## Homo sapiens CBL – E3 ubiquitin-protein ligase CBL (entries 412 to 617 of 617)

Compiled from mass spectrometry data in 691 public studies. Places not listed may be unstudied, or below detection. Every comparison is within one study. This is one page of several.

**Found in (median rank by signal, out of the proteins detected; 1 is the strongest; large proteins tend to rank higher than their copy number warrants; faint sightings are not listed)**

- 22Rv1 cells | rank 4100 of 6000 (5 studies, 2100 to 5100)
- synovial membrane | rank 4400 of 7000 (1 study)
- heart left ventricle | rank 4400 of 6800 (2 studies, 3800 to 5000)
- germinal vesicle oocytes | rank 4200 of 6000 (1 study)
- SW1463 cells | rank 5000 of 8600 (1 study)
- TT cells | rank 4800 of 8100 (1 study)
- dermal fibroblasts | rank 4600 of 7100 (2 studies, 3600 to 5600)
- iPSC-derived retinal pigment epithelium | rank 4700 of 7600 (1 study)
- RCC4 cells | rank 4300 of 6300 (1 study)
- SK-MEL-147 cells | rank 4900 of 8000 (1 study)
- breast | rank 4700 of 7300 (1 study)
- fibroblasts (Homo sapiens with human cytomegalovirus) | rank 4500 of 6600 (1 study)
- organotypic epidermis | rank 4500 of 6700 (1 study)
- A549-hACE2 cells | rank 4600 of 6700 (1 study)
- adrenal gland | rank 4700 of 6900 (2 studies, 4300 to 5000)
- liver metastasis | rank 4700 of 7000 (1 study)
- A549-hACE2 cells (Homo sapiens with Severe acute respiratory syndrome coronavirus 2) | rank 4600 of 6700 (1 study)
- jejunal enteroids | rank 4600 of 6700 (1 study)
- A431 cells | rank 5100 of 7900 (1 study)
- HFFF-TERT fibroblasts (Homo sapiens with human cytomegalovirus) | rank 4900 of 7300 (1 study)
- retinal pigment epithelium | rank 4800 of 7100 (1 study)
- melanoma | rank 5000 of 7400 (2 studies)
- colon organoids | rank 5200 of 7500 (1 study)
- KYSE-270 cells | rank 5600 of 8300 (1 study)
- SEM cells | rank 5600 of 8100 (1 study)

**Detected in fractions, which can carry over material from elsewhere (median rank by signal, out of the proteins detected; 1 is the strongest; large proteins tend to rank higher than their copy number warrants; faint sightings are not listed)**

- MOLM-14 cells, extracellular vesicles | rank 72 of 2800 (1 study)
- Jurkat cells, extracellular vesicles | rank 700 of 4600 (1 study)
- brain white matter, myelin | rank 1300 of 4600 (1 study)
- fibroblasts, cytosol | rank 1600 of 6100 (1 study)
- fibroblasts, cytosol (Homo sapiens with Murine respirovirus) | rank 1600 of 5900 (1 study)

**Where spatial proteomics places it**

- cytosol | HEK293 cells, SGBS adipocytes, SGBS preadipocytes, THP-1 cells, iNeurons

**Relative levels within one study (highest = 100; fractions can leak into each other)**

- haematopoietic and lymphoid cancer cell lines 100, pleura cancer cell lines 76, urinary tract cancer cells 63, stomach cancer cell lines 62, down to upper aerodigestive tract cancer cell lines 30
- induced pluripotent stem cells 100, RKO cells 52, HT-29 cells 44
- OCI-AML2 cells 100, THP-1 cells 82, SKM-1 cells 81, ME-1 cells 69, down to MM1 cells 5
- COR-L24 cells 100, TT cells 16, KYSE-270 cells 8, SU.86.86 cells 8
- HLE cells 100, PLC/PRF/5 cells 59, SNU-182 cells 59, HLF cells 58, down to HuH-1 cells 22
- BLM cells 100, Jurkat cells 96, NCI-H1975 cells 91, NCI-H2030 cells 72, down to MCF7 cells 42
- PANC-1 cells 100, Panc 10.05 cells 59, AsPC-1 cells 32, MIA PaCa-2 cells 30, down to HPAC cells 14
- HLE cells 100, PLC/PRF/5 cells 59, SNU-182 cells 59, HLF cells 57, down to HuH-1 cells 22
- NCI-H23 cells culture medium 100, NCI-H1437 cells culture medium 56, NCI-H1975 cells culture medium 37
- fractions of neural stem cells: cytosol 100, whole 68, nucleus 28
- NOMO-1 cells 100, K562 cells 53, MOLM-16 cells 17

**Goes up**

- extracellular vesicles isolated from human amniotic fluid | term vs second trimester gestation | 2.5× (n=6)
- cultured human bone marrow mesenchymal stem cells | anoxia vs 20% oxygen | 6.8× (n=3)
- human BT-549 breast cancer cells vs human MCF-10A breast epithelial cells | BT-549 triple-negative breast cancer cells vs non-tumorigenic MCF-10A cells | 5.4× (n=9)
- cultured human cells | covalent PIN1 inhibitor CL71 vs DMSO | 1.3× (n=2)
- human HCT116 colorectal cancer cells | CSC-enriched spheroids in serum-free 3D culture vs adherent parental cells in serum-containing medium | quantified only in CSC spheroids (n=3)
- CD34-positive hematopoietic stem cells from mobilized peripheral blood of healthy donors, expanded in vitro | 14 days on 2D polystyrene vs day 0 | 1.7× (n=4)
- CD34-positive hematopoietic stem cells from mobilized peripheral blood of healthy donors, expanded in vitro | 14 days on 3D PDMS scaffolds vs day 0 | 1.6× (n=4)
- human induced pluripotent stem cells 201B7 vs human dermal fibroblasts HDF1388 in culture | iPSC 201B7 vs parental dermal fibroblasts | 4.9× (n=3)
- human K029A melanoma cells | chronic BRAF-inhibitor resistant vs parental, both DMSO-treated | 1.6× (n=3)
- human K562 cells with SNORD127 gene inactivated | PMA vs untreated, in SNORD127-inactivated cells | 1.9× (n=3)
- human K562 cells with SNORD98 gene inactivated | PMA vs untreated, in SNORD98-inactivated cells | 1.7× (n=4)
- human K562 cells with SNORD91A gene inactivated | PMA vs untreated, in SNORD91A-inactivated cells | 1.6× (n=4)
- liver tissue from patients with hepatocellular carcinoma | hepatocellular carcinoma tumor vs adjacent non-tumor tissue | 2× (n=124)
- human LUHMES cells differentiated towards neurons in culture | day 15 of differentiation vs day 0, wild type | 4.8× (n=3)
- human MCF10A cells | TGF-β1 (10 days) vs untreated | 1.4× (n=2)
- human MCF-7 breast cancer cells | FGF2 (24 h) vs control | 1.8× (n=3)
- human MCF-7 breast cancer cells | FGF4 (24 h) vs control | 1.7× (n=3)
- human MDA-MB-231 breast cancer cells vs human MCF-10A breast epithelial cells | MDA-MB-231 triple-negative breast cancer cells vs non-tumorigenic MCF-10A cells | 3.4× (n=9)
- human PC3 prostate cancer cells vs human RWPE-1 benign prostate epithelial cells | PC3 prostate cancer cells vs benign RWPE-1 cells, both in MEM | 1.5× (n=3)
- human ReNcell neural stem cells differentiated into neurons | day 8 vs day 0 of neuronal induction, 2D culture | 1.5× (n=2)
- human induced pluripotent stem cell-derived retinal pigment epithelium monolayers | 48 h after enzymatic dissociation vs undissociated monolayer | 1.5× (n=3)
- human SKOV3-IP1 ovarian cancer cells | 500 nM decitabine vs untreated | 1.7× (n=3)
- sonicate fluid from arthroplasty components removed at revision surgery from people | periprosthetic joint infection vs non-infectious arthroplasty failure | 6.9× (n=24)
- human VCaP prostate cancer cells after 2 days in hormone-deprived medium | 1 nM R1881 for 28 h vs DMSO | 1.6× (n=3)
- tissue-engineered human veins | reconditioning with whole blood vs decellularized | 1.4× (n=15)

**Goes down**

- human 1BR3-hTERT immortalized fibroblasts | 6 Gy irradiation (48 h) vs untreated, in PBRM1 knockout cells | 1.3× (n=2)
- migrasomes purified from human 786-O renal carcinoma cells | ITM2B knockdown vs control | 1.5× (n=3)
- human ASC/TERT1 adipose-derived mesenchymal stem cells carrying a control shRNA vector | osteogenic induction for 14 days vs growth medium (day 0), control shRNA cells | 2.1× (n=3)
- 10-week cortical organoids differentiated from human induced pluripotent stem cells vs human induced pluripotent stem cells (UCLiOO017-A-1 line) | cortical organoids (IDMA medium) vs undifferentiated iPSCs | 1.9× (n=3)
- 10-week cortical organoids differentiated from human induced pluripotent stem cells vs human induced pluripotent stem cells (UCLiOO017-A-1 line) | cortical organoids (BrainPhys medium) vs undifferentiated iPSCs | 4.8× (n=3)
- cultured human cells | FBL knockdown vs scrambled control, 96 h | 1.5× (n=3)
- normal human dermal fibroblasts cultured in vitro | conversion into adipocyte-like cells vs non-converted fibroblasts | 7.5× (n=6)
- human neocortex-derived neuroepithelial stem cell cultures | 30 days of differentiation vs undifferentiated stem cells | 1.8× (n=3)
- human neocortex-derived neuroepithelial stem cell cultures | 60 days of differentiation vs undifferentiated stem cells | 2.9× (n=3)
- human neocortex-derived neuroepithelial stem cell cultures | 90 days of differentiation vs undifferentiated stem cells | 2.1× (n=3)
- human neocortex-derived neuroepithelial stem cell cultures | 120 days of differentiation vs undifferentiated stem cells | 2.6× (n=2)
- embryoid bodies differentiated from human hi12 iPSCs vs human hi12 induced pluripotent stem cells | embryoid bodies vs iPSCs | 1.3× (n=3)
- human HEK293T cells | cPDS vs untreated | 1.6× (n=5)
- human HEK293T cells | MG132 vs DMSO in cysteine-free medium | 1.9× (n=4)
- human HFF-1 foreskin fibroblasts | HCMV infection (72 h) vs mock, in wild-type cells | 1.5× (n=4)
- human HFF-1 foreskin fibroblasts | HCMV infection (72 h) vs mock, in ZAP knockout cells | 1.8× (n=4)
- human HFFF-TERT fibroblasts | MG132 (from 2 h after infection) vs no MG132, in vaccinia virus infection at 12 h | 1.3× (n=3)
- human HMC3 microglial cells | Torin2 (24 h) vs DMSO | 1.6× (n=3)
- induced hepatocytes differentiated from human iPSCs in culture vs human induced pluripotent stem cells | induced hepatocytes vs iPSCs, both control | 1.9× (n=5)
- H9 human embryonic stem cells differentiating into induced neurons by NGN2 induction | day 2 vs day 0 of neuronal differentiation | 1.5× (n=2)
- H9 human embryonic stem cells differentiating into induced neurons by NGN2 induction | day 4 vs day 0 of neuronal differentiation | 1.7× (n=2)
- H9 human embryonic stem cells differentiating into induced neurons by NGN2 induction | day 6 vs day 0 of neuronal differentiation | 1.5× (n=2)
- H9 human embryonic stem cells differentiating into induced neurons by NGN2 induction | day 8 vs day 0 of neuronal differentiation | 1.4× (n=2)
- H9 human embryonic stem cells differentiating into induced neurons by NGN2 induction | day 12 vs day 0 of neuronal differentiation | 1.3× (n=2)
- human iPSC-derived NGN2-induced glial-free excitatory neurons (igNeurons) differentiated from iPSCs | day 40 neurons vs undifferentiated iPSCs | 1.6× (n=3)
- human iPSC-derived cardiomyocytes | day 60 vs day 5 of maturation, wild type | 4.2× (n=3)
- human induced pluripotent stem cells differentiated into keratinocytes in culture | day 17 of differentiation vs day 0 | 2.2× (n=5)
- human KOLF2.1J iPSCs differentiated into neurons in culture | day 3 of neuronal differentiation vs undifferentiated iPSCs | 2× (n=5)
- human NGN3-inducible iPSC-derived neurons (NGN3m line) differentiated in culture | day 3 vs day 0 of doxycycline-induced NGN3 differentiation | 1.9× (n=3)
- human NGN3-inducible iPSC-derived neurons (NGN3m line) differentiated in culture | day 5 vs day 0 of doxycycline-induced NGN3 differentiation | 1.6× (n=3)
- human Ff-I01 iPSCs differentiated into hepatocyte-like cells in 2D culture | day 7 of differentiation vs day 0 iPSCs | 2.3× (n=3)
- human Ff-I01 iPSCs differentiated into hepatocyte-like cells in 2D culture | day 9 of differentiation vs day 0 iPSCs | 2.5× (n=3)
- human Ff-I01 iPSCs differentiated into hepatocyte-like cells in 2D culture | day 11 of differentiation vs day 0 iPSCs | 2.7× (n=3)
- human Ff-I01 iPSCs differentiated into hepatocyte-like cells in 2D culture | day 13 of differentiation vs day 0 iPSCs | 3.6× (n=3); this study has 2 more such comparisons
- human JMSU1 bladder cancer cells | erdafitinib-resistant vs parental | 1.9× (n=3)
- human K562 chronic myeloid leukemia cells and their imatinib-resistant derivative ImR | imatinib-resistant ImR vs parental K562, both drug-free | 1.4× (n=4)
- immortalized human KM155C25 skeletal muscle satellite cells | differentiation day 3 (72 h) vs proliferating myoblasts (day -1) | 1.3× (n=3)
- immortalized human KM155C25 skeletal muscle satellite cells | differentiation day 4 (96 h) vs proliferating myoblasts (day -1) | 1.3× (n=3)
- human LNCaP prostate cancer cells vs human RWPE-1 benign prostate epithelial cells | LNCaP prostate cancer cells vs benign RWPE-1 cells, both in MEM | 1.7× (n=3)
- human MCF7 breast cancer cells | long-term estrogen-deprived (LTED) cells in their own estrogen-free medium vs parental cells in normal medium | 1.6× (n=3)
- human MCF7 breast cancer cells | tamoxifen-resistant (TAMR) cells with 4-hydroxytamoxifen vs parental cells in normal medium | 1.5× (n=3)
- human MCF7 breast cancer cells | long-term estrogen deprivation vs parental regular medium | 1.7× (n=3)
- extracellular vesicles secreted by human MOLM-14 acute myeloid leukemia cells | 100 nM crenolanib vs DMSO control | 2.7× (n=3)
- extracellular vesicles secreted by human MOLM-14 acute myeloid leukemia cells | 10 nM crenolanib plus 50 nM HPI-1 vs DMSO control | 2.3× (n=3)
- primary human myotubes differentiated in culture from skeletal muscle myoblasts in serum-free medium | day 10 vs day 1 of differentiation, without IGF1 | 1.9× (n=4)
- pancreatic cells differentiated in vitro from human embryonic stem cell line HUES8 | day 59 duct-like organoids vs day 13 pancreatic progenitors | 1.9× (n=3)
- human PaTu-8902 pancreatic cancer cells | 5 uM brequinar (24 h) vs DMSO | 1.4× (n=3)
- human PaTu-8902 pancreatic cancer cells | 500 nM brequinar (7 days) vs DMSO | 1.4× (n=3)
- human PaTu-8902 pancreatic cancer cells | 5 uM brequinar (7 days) vs DMSO | 1.3× (n=3)
- human pluripotent stem cells differentiating into cerebral organoids | 4 days vs 0 min of differentiation | 1.3× (n=4)
- in vitro stimulated primary human T cells | chronic vs acute stimulation at day 6 | 2.2× (n=3)
- PMA-differentiated human THP-1 macrophages | MVA infection (12 h) vs mock-infected (12 h) | 1.3× (n=2)

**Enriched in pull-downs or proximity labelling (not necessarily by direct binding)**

- Myc-trap pull-downs from human HEK293 cells overexpressing Myc-tagged protein | WT CBL pull-down vs empty vector | quantified only in WT CBL (n=3)
- Myc-trap pull-downs from human HEK293 cells overexpressing Myc-tagged protein | CBL-70Z pull-down vs empty vector | quantified only in CBL-70Z (n=3)
- BioID streptavidin pull-downs from human HEK293 cells | AXL-BirA-HA pull-down vs BirA-HA alone, both stimulated with GAS6 | quantified only in AXL bait GAS6 (n=3)
- Strep-HA-tag pull-downs from doxycycline-induced human HEK293 Flp-In T-REx cells | C-terminally tagged UBASH3B pull-down vs GFP control pull-down | quantified only in UBASH3B C-tag (n=3)
- Strep-HA-tag pull-downs from doxycycline-induced human HEK293 Flp-In T-REx cells | N-terminally tagged UBASH3B pull-down vs GFP control pull-down | quantified only in UBASH3B N-tag (n=3)
- streptavidin pull-downs of biotinylated proteins from human HEK293 DPP9 knockout Flp-In T-REx cells | HA-miniTurboID-DPP9 pull-down vs DPP9 knockout cells without bait | quantified only in mTB-DPP9 bait (n=3)
- streptavidin pull-downs from human HEK293T (Flp-In T-REx 293) cells with tetracycline-induced expression of the biotin ligase BirA*, grown with biotin | PSMC2-BirA* pull-down vs BirA* alone | 4× (n=4)
- BioID streptavidin pull-downs from human HEK293T cells | TRMT112-BirA* pull-down vs BirA* alone | 2.8× (n=5)
- streptavidin pull-downs of biotinylated proteins from human HEK-293T cells transduced with lentiviral constructs | TurboID::SQSTM1 pull-down vs TurboID alone | 3.1× (n=4)
- anti-FLAG pull-downs from human HEK293T cells | NUDT5-3xFlag pull-down vs untagged control pull-down | 2.4× (n=3, technical repeats)
- streptavidin pull-downs from human HEK293 T-REx cells expressing BirA*-FLAG fusions, induced with tetracycline and treated with biotin | EPHA2-BirA*-FLAG BioID vs YFP-BirA*-FLAG control | 4.8× (n=3)
- anti-FLAG pull-downs from human HKE3 cells | FLAG-KBP1 pull-down vs empty vector | 24× (n=7)
- streptavidin BioID pull-downs from human LX-2 hepatic stellate cells | BirA-YAP pull-down vs BirA empty | 3.1× (n=3)
- streptavidin BioID pull-downs from human LX-2 hepatic stellate cells | BirA-TAZ pull-down vs BirA empty | 4.2× (n=3)
- anti-HA pull-downs from human MCF-10A cells | HA-PEAK3 pull-down vs empty vector pull-down, both with EGF for 5 min | quantified only in PEAK3 EGF (n=3)
- streptavidin pull-downs from human NB4 promyelocytic leukemia cells differentiated with ATRA for 7 days | BirA-KINDLIN3 vs wild type, both with biotin | 5.7× (n=3)
- streptavidin pull-downs from human NB4 promyelocytic leukemia cells differentiated with ATRA for 7 days | BirA-KINDLIN3 vs wild type, both without added biotin | 2.9× (n=3)
- streptavidin pull-downs of biotinylated proteins from human U87-MG cells expressing doxycycline-induced MX2 constructs with TurboID | MX2-TurboID fusion vs TurboID released from MX2 (T2A control), no interferon | 2.2× (n=4)

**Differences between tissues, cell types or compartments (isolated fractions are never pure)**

- extracellular vesicles isolated by density gradient from postmortem brain tissue of individuals with Alzheimer's disease | density fraction 7 (mitochondria-enriched EVs) vs fraction 4 (endo-lysosomal-enriched EVs) | 1.5× higher (n=8)
- Homo sapiens CD4+ T cells | nucleus vs cytosol, resting cells | 4.7× lower (n=3)
- Homo sapiens CD4+ T cells | membrane/organelle fraction vs cytosol, resting cells | 2.5× lower (n=3)
- cortical brain tissue of healthy adult humans | isolated cerebral vessels vs bulk cortical tissue | 4.9× lower (n=4)
- Homo sapiens | fibroblasts vs iPSCs | 1.7× lower (n=3)
- Homo sapiens | foreskin fibroblasts vs H9 embryonic stem cells | 1.5× lower (n=3)
- Homo sapiens | foreskin fibroblasts vs HS980 embryonic stem cells | 1.3× lower (n=3)
- Homo sapiens | HepG2 cells vs PH5CH hepatocytes | 1.6× lower (n=3)
- Homo sapiens | HT-29 cells vs iPSCs | 2.3× lower (n=3)
- Homo sapiens iPSC-derived cortical neurons | neurites vs somata, wild-type ZNF804A | 1.8× higher (n=5)
- extracellular vesicles from conditioned medium of human Jurkat cells | 100,000 g pellet vs 10,000 g pellet | 3.4× higher (n=3)
- Homo sapiens | low-density vs normal-density neutrophils, both from G-CSF-treated donors | 1.9× lower (n=6)
- human neural stem cells | nucleus vs whole cell input | 2.4× lower (n=4)
- human neural stem cells | nucleus vs cytosol | 3.4× lower (n=4)
- Homo sapiens | RKO cells vs iPSCs | 1.9× lower (n=3)

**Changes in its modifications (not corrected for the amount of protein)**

- K471 ubiquitination (GlyGly on lysine) (P22681): human TMD8 B-cell lymphoma cells | CSK inhibitor (5 min) vs DMSO | 5.7× higher (n=2)
- K521 ubiquitination (GlyGly on lysine) (P22681): human TMD8 B-cell lymphoma cells expressing analog-sensitive CSK-T266G | 3-IB-PP1 (5 min) vs DMSO | 2.3× higher (n=3)
- S17 phosphorylation (P22681): human BL-2 Burkitt lymphoma cells | 30 min anti-IgM stimulation vs unstimulated, both with DMSO solvent | 1.8× higher (n=2)
- S17 phosphorylation (P22681): human PANC-1 pancreatic carcinoma cells | vvDD-IL2 vaccinia virus infection vs mock | 1.7× higher (n=4)
- S22 phosphorylation (P22681): human BL-2 Burkitt lymphoma cells | 30 min anti-IgM stimulation vs unstimulated, both with DMSO solvent | 1.7× higher (n=2)
- S439 phosphorylation (P22681): washed blood platelets from healthy adult volunteers | CRP-XL (10 µg/ml, 5 min) vs resting | 2.6× higher (n=5)
- S452 phosphorylation (P22681): washed blood platelets from healthy adult volunteers | CRP-XL (10 µg/ml, 5 min) vs resting | 1.4× lower (n=5)
- S452 phosphorylation (P22681): human RPE1 epithelial cells | DYRK1B-SFB overexpression (doxycycline, 36 h) vs DYRK1B control line | 3.2× higher (n=2)
- S452 phosphorylation (P22681): human RPE-1 retinal pigment epithelial cells | DYRK1A(WT)-SFB overexpression vs parental | 2.9× higher (n=4)
- S452 phosphorylation (P22681): human RPE-1 retinal pigment epithelial cells | kinase-dead DYRK1A(K188R)-SFB vs wild-type DYRK1A-SFB overexpression | 3.7× lower (n=4)
- S483 phosphorylation (P22681): differentiated human SGBS adipocytes at day 12 | 2 µM rosiglitazone vs solvent control | 26× higher (n=4)
- S486 phosphorylation (P22681): differentiated human SGBS adipocytes at day 12 | 2 µM rosiglitazone vs solvent control | 9.6× higher (n=4)
- S526 phosphorylation (P22681): human BL-2 Burkitt lymphoma cells | 30 min anti-IgM stimulation vs unstimulated, both with DMSO solvent | 4.4× higher (n=2)
- S526 phosphorylation (P22681): human retinal pigment epithelial cells | okadaic acid vs untreated | 3.2× higher (n=3)
- S589 phosphorylation (P22681): human BL-2 Burkitt lymphoma cells | 30 min anti-IgM stimulation vs unstimulated, both with DMSO solvent | 3.3× higher (n=2)
- S619 phosphorylation (P22681): human BL-2 Burkitt lymphoma cells | 30 min anti-IgM stimulation vs unstimulated, both with DMSO solvent | 1.4× higher (n=2)
- S619 phosphorylation (P22681): human cardiac myocytes (HCM) in culture | 10% serum (10 min) vs untreated | 4.6× higher (n=4)
- S619 phosphorylation (P22681): human DLD-1 cells | 10% serum (10 min) vs untreated | 1.8× higher (n=4)
- S619 phosphorylation (P22681): human HCT116 cells | Salmonella infection (30 min) vs uninfected | 1.9× higher (n=3)
- S619 phosphorylation (P22681): human HCT116 cells | Salmonella infection for 2 h vs 30 min | 1.9× lower (n=3)
- S619 phosphorylation (P22681): human MCF7 breast cancer cells | tamoxifen-resistant (TAMR) vs parental, both serum-starved and unstimulated | 3.4× higher (n=3)
- S619 phosphorylation (P22681): human ML-1 cells | 10% serum (10 min) vs untreated | 2.9× higher (n=4)
- S619 phosphorylation (P22681): human pancreatic islets from an organ donor | GLP-1 (100 nM) vs buffer with 10 mM glucose | 6.7× lower (n=4)
- S642 phosphorylation (P22681): human cardiac myocytes (HCM) in culture | 10% serum (10 min) vs untreated | 30× lower (n=4)
- S669 phosphorylation (P22681): human BL-2 Burkitt lymphoma cells | 30 min anti-IgM stimulation vs unstimulated, both with DMSO solvent | 1.8× higher (n=2)
- S669 phosphorylation (P22681): human BT-474 cells | 10% serum (10 min) vs untreated | 570× lower (n=4)
- S669 phosphorylation (P22681): human HCT116 cells | Salmonella infection (30 min) vs uninfected | 3.1× higher (n=3)
- S669 phosphorylation (P22681): human HCT116 cells | Salmonella infection for 2 h vs 30 min | 2.2× lower (n=3)
- S669 phosphorylation (P22681): human MCF7 breast cancer cells | tamoxifen-resistant (TAMR) vs parental, both serum-starved and unstimulated | 5.3× higher (n=3)
- S669 phosphorylation (P22681): human pluripotent stem cells differentiating into cerebral organoids | 8 days vs 0 min of differentiation | 1.4× higher (n=4)
- S669 phosphorylation (P22681): CMAS knockout THP-1 macrophages stimulated with LPS | lipid-tethered Siglec-9 glycopolypeptide vs vehicle, both with LPS for 5 min | 2× higher (n=3)
- S791 phosphorylation (P22681): human cardiac myocytes (HCM) in culture | 10% serum (10 min) vs untreated | 20× higher (n=4)
- S791 phosphorylation (P22681): human HaCaT cells | 10% serum (10 min) vs untreated | 15× higher (n=4)
- S791 phosphorylation (P22681): human ML-1 cells | 10% serum (10 min) vs untreated | 24× higher (n=4)
- S900 phosphorylation (P22681): human pluripotent stem cells differentiating into cerebral organoids | 4 days vs 0 min of differentiation | 1.5× lower (n=4)
- S900 phosphorylation (P22681): human pluripotent stem cells differentiating into cerebral organoids | 8 days vs 0 min of differentiation | 1.7× lower (n=4)
- Y141 tyrosine phosphorylation (P22681): human TMD8 B-cell lymphoma cells expressing analog-sensitive CSK-T266G | 3-IB-PP1 (15 min) vs DMSO | 7× higher (n=2)
- Y141 tyrosine phosphorylation (P22681): human TMD8 B-cell lymphoma cells expressing analog-sensitive CSK-T266G | 3-IB-PP1 (120 min) vs DMSO | 3× higher (n=2)
- Y455 phosphorylation (P22681): human BL-2 Burkitt lymphoma cells | 30 min anti-IgM stimulation vs unstimulated, both with DMSO solvent | 1.6× higher (n=2)
- Y552 phosphotyrosine (P22681): washed blood platelets from healthy adult volunteers | CRP-XL (10 µg/ml, 5 min) vs resting | 23× higher (n=5)
- Y552 phosphotyrosine (P22681): human TMD8 lymphoma cells expressing BTK | BTK L528W vs wild-type BTK, both DMSO-treated | 1.7× higher (n=2)
- Y552 phosphotyrosine (P22681): human TMD8 lymphoma cells expressing BTK | pirtobrutinib vs DMSO in BTK L528W cells | 1.5× higher (n=3)
- Y674 phosphotyrosine (P22681): washed blood platelets from healthy adult volunteers | CRP-XL (10 µg/ml, 5 min) vs resting | 2.9× higher (n=5)
- Y674 phosphorylation (P22681): human BT-474 cells | 10% serum (10 min) vs untreated | 6.2× lower (n=4)
- Y674 tyrosine phosphorylation (P22681): human DOHH2 B-cell lymphoma cells | CSK inhibitor (15 min) vs DMSO | 4.7× higher (n=3)
- Y674 tyrosine phosphorylation (P22681): human HBL1 B-cell lymphoma cells | CSK inhibitor (15 min) vs DMSO | 2.2× higher (n=3)
- Y674 phosphorylation (P22681): human K562 chronic myeloid leukemia cells and their imatinib-resistant derivative ImR | imatinib vs untreated in K562 | 4.1× lower (n=4)
- Y674 phosphotyrosine (pY-IP enriched phosphorylation) (P22681): human MV4-11 leukemia cells | 10000 nM midostaurin vs vehicle | 18× lower (n=2)
- Y674 phosphorylation (P22681): human OVCAR-8 ovarian cancer cells | brigatinib (2.5 µM, 24 h) vs untreated | 1.7× higher (n=3)
- Y674 phosphorylation (P22681): human SW620 colorectal carcinoma cells | regorafenib, selumetinib, vemurafenib and GDC-0994 combination vs vehicle | 1.6× lower (n=2)
- Y674 tyrosine phosphorylation (P22681): human TMD8 B-cell lymphoma cells | CSK inhibitor (15 min) vs DMSO | 1.6× higher (n=3)
- Y674 tyrosine phosphorylation (P22681): human TMD8 B-cell lymphoma cells | CSK inhibitor (120 min) vs DMSO | 2.3× lower (n=3)
- Y700 tyrosine phosphorylation (P22681): human DOHH2 B-cell lymphoma cells | CSK inhibitor (15 min) vs DMSO | 4.8× higher (n=3)
- Y700 tyrosine phosphorylation (P22681): human HBL1 B-cell lymphoma cells | CSK inhibitor (120 min) vs DMSO | 1.6× lower (n=3)